# YPT52 Rab family GTPase, Candida albicans

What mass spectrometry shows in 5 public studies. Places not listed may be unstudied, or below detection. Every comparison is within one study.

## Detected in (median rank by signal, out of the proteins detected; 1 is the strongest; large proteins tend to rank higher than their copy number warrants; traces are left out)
- cultured cells [no. 1500 of 3600 (3 studies, 1100 to 1900)]
- bone marrow-derived macrophages (Mus musculus with Candida albicans) [no. 3200 of 9300 (1 study)]

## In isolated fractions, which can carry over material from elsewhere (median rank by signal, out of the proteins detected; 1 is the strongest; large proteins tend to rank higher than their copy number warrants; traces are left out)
- cultured cells, mitochondria [no. 490 of 2000 (1 study)]